**Danio rerio prss16 Serine protease 16 [F1Q7G9]**

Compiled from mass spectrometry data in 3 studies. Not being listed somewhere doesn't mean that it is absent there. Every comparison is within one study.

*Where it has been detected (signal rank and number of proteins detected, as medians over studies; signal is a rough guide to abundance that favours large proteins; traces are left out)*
  atrium | #2400 of 5300 (1 study)
  ventricle | #2500 of 5000 (1 study)
  larval trunk | #3600 of 5700 (1 study)

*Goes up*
  whole eyes of adult zebrafish | bbs1 knockout vs wild type | 8.6-fold (n=4)